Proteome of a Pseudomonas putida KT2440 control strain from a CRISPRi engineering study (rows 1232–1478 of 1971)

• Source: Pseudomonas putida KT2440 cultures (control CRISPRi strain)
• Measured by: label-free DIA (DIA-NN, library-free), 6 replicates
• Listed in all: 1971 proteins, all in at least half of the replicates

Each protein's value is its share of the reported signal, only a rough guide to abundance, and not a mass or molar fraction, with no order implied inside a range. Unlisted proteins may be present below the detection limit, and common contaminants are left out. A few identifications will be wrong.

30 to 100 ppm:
aapM; acoA (Acetoin:2,6-dichlorophenolindophenol oxidoreductase subunit alpha); aguA (Agmatine deiminase); algC (Phosphomannomutase/phosphoglucomutase); amaA (L-pipecolate oxidase); amgK (N-acetylmuramate/N-acetylglucosamine kinase); apaG (Protein ApaG); argE (Acetylornithine deacetylase); artJ (L-arginine ABC transporter-periplasmic binding subunit); astB (N-succinylarginine dihydrolase); betX (Choline / betaine / carnitine ABC transporter-substrate binding protein BetX); ccoN-II (cytochrome-c oxidase); cioB (Ubiquinol oxidase subunit II, cyanide insensitive); coaE (Dephospho-CoA kinase); colR (DNA-binding response regulator); csrA (Translational regulator CsrA); dapE (Succinyl-diaminopimelate desuccinylase); davA (5-aminopentanamidase); dbpA (ATP-dependent RNA helicase, specific for 23S rRNA); dctD-I (HTH-type transcriptional regulatory protein TyrR); dppD (ABC-type dipeptide transporter); dsbD-I (Thiol:disulfide interchange protein DsbD); dut (Deoxyuridine 5'-triphosphate nucleotidohydrolase); epd (Erythrose-4-phosphate dehydrogenase); est; estB (Carboxylesterase 2); eutB (Ethanolamine ammonia-lyase large subunit).
flgG (Flagellar basal-body rod protein FlgG); flhF (Flagellar biosynthesis protein FlhF); fliY (Periplasmic cystine-binding protein); folM (Dihydromonapterin reductase); ftsE (Cell division ATP-binding protein FtsE); ftsX (Cell division protein FtsX); gloA (Lactoylglutathione lyase); greB (Transcription elongation factor GreB); hisI (Phosphoribosyl-AMP cyclohydrolase); hmgA (Homogentisate 1,2-dioxygenase); hutC (Histidine utilization repressor); iscX (Donor of Fe2+ and regulator of cysteine desulfurase activity); kefA (Mechanosensitive channel protein, intermediate (Smaller, MscS-like) conductance, K+ efflux); lipB (Octanoyltransferase); liuC (Methylglutaconyl-CoA hydratase); lolE (Lipoprotein releasing system, permease protein); lpd3; lpxB (Lipid-A-disaccharide synthase); mcpP (Methyl-accepting chemotaxis protein McpP); metW (Methionine biosynthesis protein MetW); moeA (Molybdopterin molybdenumtransferase); nfuA (Fe/S biogenesis protein NfuA); nudC (NAD-capped RNA hydrolase NudC); nudE (ADP-sugar pyrophosphorylase); nuoM (NADH-quinone oxidoreductase subunit M); pdxB (Erythronate-4-phosphate dehydrogenase); phnA.
phrB; pilH (Protein PilH); plsX (Phosphate acyltransferase); potA (Spermidine/putrescine import ATP-binding protein PotA); ppgL (L-alpha-hydroxyglutaric acid gamma-lactonase); PP_0058 (1-acyl-sn-glycerol-3-phosphate acyltransferase); PP_0182 (Uncharacterized protein); PP_0299 (Uncharacterized protein); PP_0346 (Heptose kinase WapQ); PP_0347 (Serine/threonine protein kinase); PP_0576 (Lipoprotein); PP_0693 (Chromosome partitioning protein ParA); PP_0707 (Membrane protein); PP_0756 (Phospholipid/glycerol acyltransferase domain-containing protein); PP_0769 (histidine kinase); PP_0852 (Transcriptional regulator, Cro/CI family); PP_0919 (ATPase); PP_0973 (Nucleoid-associated protein PP_0973); PP_1124 (Copper resistance protein D domain-containing protein); PP_1146 (Lipoprotein); PP_1191 (Dual-specificity RNA pseudouridine synthase RluF); PP_1246 (Uncharacterized protein); PP_1392 (NAD-binding protein); PP_1406 (DUF4917 domain-containing protein); PP_1504 (Pilin assembly protein); PP_1631 (AMP nucleosidase); PP_1633 (Quorum-sensing-regulated virulence factor).
PP_1642 (DNA-3-methyladenine glycosylase I); PP_1703 (Assimilatory nitrate reductase/sulfite reductase); PP_1721 (Phosphoserine phosphatase); PP_1806 (Arabinose 5-phosphate isomerase); PP_1819 (Methyl-accepting chemotaxis transducer); PP_1899 (ExbD/TolR family protein); PP_1959 (Uncharacterized protein); PP_1968 (TetR family transcriptional regulator); PP_1971 (DUF1285 domain-containing protein); PP_1980 (Acyl-CoA thioesterase); PP_2013 (Calcineurin-like phosphoesterase domain-containing protein); PP_2032 (ATPase); PP_2121 (Lipoprotein); PP_2165 (Response regulator); PP_2166 (Anti-anti-sigma factor); PP_2257 (Aerotaxis receptor); PP_2296 (MarR family transcriptional regulator); PP_2355 (Response regulator receiver protein); PP_2356 (histidine kinase); PP_2361 (Chaperone protein); PP_2462 (Lipoprotein); PP_2472 (Transcriptional regulator, MerR family); PP_2475 (Transcriptional regulator, TetR family); PP_2536 (Glutathione S-transferase family protein); PP_2550 (Probable transcriptional regulatory protein PP_2550); PP_2583 (Acetyltransferase, GNAT family); PP_2685 (Peptidase).
PP_2874 (Uncharacterized protein); PP_2893 (Translocation and assembly module TamB C-terminal domain-containing protein); PP_3019 (Carbon-nitrogen hydrolase family protein); PP_3132 (Polysaccharide transporter); PP_3141 (Glycosyl transferase, WecB/TagA/CpsF family); PP_3491 (3-hydroxyisobutyryl-CoA hydrolase); PP_3504 (DUF1652 domain-containing protein); PP_3554 (3-methylmercaptopropionyl-CoA dehydrogenase); PP_3644 (Monooxygenase subunit); PP_3680 (OLD protein-like TOPRIM domain-containing protein); PP_3720 (NAD(P)H quinone oxidoreductase); PP_3781 (Oxygen-independent Coproporphyrinogen III oxidase family protein); PP_3788 (Non-ribosomal peptide synthetase); PP_3806 (Hydrolase, isochorismatase family); PP_3997 (Glycosyl transferase); PP_4032 (Outer membrane lipoprotein Blc); PP_4199 (Lipoprotein); PP_4295 (TetR family transcriptional regulator); PP_4364 (Anti-sigma F factor antagonist); PP_4563 (S1 motif domain-containing protein); PP_4594 (Cystathionine gamma-synthase); PP_4668 (Transcriptional regulator, LysR family); PP_4682 (Uncharacterized protein); PP_4780 (Acyl-CoA dehydrogenase); PP_4799 (Muramoyltetrapeptide carboxypeptidase); PP_4939 (Glycosyltransferase family 2 protein); PP_4940 (Glycosyltransferase).
PP_4954 (Uncharacterized protein); PP_5006 (Transcriptional regulator, TetR family); PP_5039 (DUF924 domain-containing protein); PP_5090 (Cell division protein); PP_5174 (Efflux membrane fusion protein, RND family); PP_5175 (HlyD family secretion protein); PP_5331 (Long-chain acyl-CoA thioester hydrolase); PP_5353 (Tim44-like domain-containing protein); prfA (Peptide chain release factor 1); psd (Phosphatidylserine decarboxylase proenzyme); ptsN (Phosphotransferase system enzyme IIA, regulation of potassium transport); ptxB (Phosphonate transport system-binding protein); quiC1 (3-dehydroshikimate dehydratase); ribD (Riboflavin biosynthesis protein RibD); ribE (Riboflavin synthase); rnc (Ribonuclease 3); rnt (Ribonuclease T); rpoS (RNA polymerase sigma factor RpoS); rsmC (Ribosomal RNA small subunit methyltransferase C); sad-I (NAD+-dependent succinate semialdehyde dehydrogenase); sbp-I (Sulfate ABC transporter); selU (tRNA 2-selenouridine synthase); slyB (Outer membrane lipoprotein); smpB (SsrA-binding protein); sspA (Stringent starvation protein A); tam (Trans-aconitate methyltransferase); thiO (Glycine oxidase).
treZ (Malto-oligosyltrehalose trehalohydrolase); trkA (Trk system potassium uptake protein TrkA); trpC (Indole-3-glycerol phosphate synthase); vacJ (VacJ lipoprotein); waaP (Lipopolysaccharide core heptose(I) kinase); wbpZ (Glycosyl transferase); xseB (Exodeoxyribonuclease 7 small subunit); yegE (Diguanylate cyclase with phosphodiesterase domain); yejF (ABC-type dipeptide transporter); yhgF (Transcriptional accessory protein); zwf (Glucose-6-phosphate 1-dehydrogenase).

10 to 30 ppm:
adh; apeB (Probable M18 family aminopeptidase 2); cbcV (Choline / betaine / carnitine ABC transporter-ATP binding subunit); cbcX (Choline / betaine / carnitine ABC transporter-substrate binding protein); cheB3 (Protein-glutamate methylesterase/protein-glutamine glutaminase of group 3 operon); creA; csiR (DNA-binding transcriptional repressor); dadX (Alanine racemase, catabolic); envZ (histidine kinase); estC (Carboxylesterase); fadH (2,4-dienoyl-CoA reductase); fliI (Flagellum-specific ATP synthase); gloB (Hydroxyacylglutathione hydrolase); glpR (DNA-binding transcriptional repressor-GlpR-glycerol-3-phosphate).
hsdS (Type I restriction-modification system, S subunit); hupA (DNA-binding protein HU-alpha); hutI (Imidazolonepropionase); hyi (Hydroxypyruvate isomerase); kguK (2-ketogluconokinase); ldhA (D-lactate dehydrogenase); lolD (Lipoprotein-releasing system ATP-binding protein LolD); lpxD (UDP-3-O-acylglucosamine N-acyltransferase); mazG (Nucleoside triphosphate pyrophosphohydrolase); mdtA (Multidrug efflux transport system-putative membrane fusion protein); minC (Probable septum site-determining protein MinC); pcaF; PP_0103 (Cytochrome c oxidase subunit 2); PP_0163 (Transcriptional regulator).
PP_0386 (cyclic-guanylate-specific phosphodiesterase); PP_0409 (Oxygen sensor histidine kinase NreB); PP_0582 (Thiolase family protein); PP_0749 (Uncharacterized protein); PP_1190 (DUF1456 family protein); PP_1273 (Multidrug efflux MFS outer membrane protein); PP_1358 (Heme iron utilization protein); PP_1398 (Flavin reductase like domain-containing protein); PP_1500 (Lipoprotein); PP_1726 (ABC transporter, periplasmic binding protein); PP_1842 (Glutamine amidotransferase, class I); PP_2138 (DUF1653 domain-containing protein); PP_2213 (Acyl-CoA synthetase); PP_2930 (L-serine ammonia-lyase).
PP_3093 (Type VI secretion system baseplate subunit TssK); PP_3100 (Type VI secretion protein); PP_3138 (VirK domain protein); PP_3289 (Acetyltransferase, GNAT family); PP_3361 (Aminotransferase); PP_3527 (Transcriptional regulator, TetR family); PP_3627 (Uncharacterized protein); PP_3834 (non-specific serine/threonine protein kinase); PP_4154 (Class 3 aminotransferase); PP_4316 (D-isomer specific 2-hydroxyacid dehydrogenase family protein); PP_4574 (VWA domain-containing protein); PP_4593 (DUF465 domain-containing protein); PP_4933 (Metal ABC transporter ATPase); PP_4949 (Peptidase, TldD/PmbA family).
PP_4959 (Diguanylate cyclase); PP_4971 (Membrane-bound lytic murein transglycosylase A); PP_4981 (UPF0312 protein PP_4981); PP_5023 (Putative glutamine transport system permease protein GlnP); PP_5094 (Pyridoxal phosphate homeostasis protein); PP_5099 (DUF4426 domain-containing protein); PP_5100 (dITP/XTP pyrophosphatase); PP_5144 (NRDE family protein); PP_5378 (Metal-binding protein); recD (RecBCD enzyme subunit RecD); rsmA (Ribosomal RNA small subunit methyltransferase A); sbcD (Nuclease SbcCD subunit D); trmL (tRNA (cytidine(34)-2'-O)-methyltransferase); ubiJ (Ubiquinone biosynthesis accessory factor UbiJ).
xenA (XenA); ybaK (Cys-tRNA(Pro)/Cys-tRNA(Cys) deacylase); yehX (Quaternary amine transport ATP-binding protein); yheS (Probable ATP-binding protein YheS).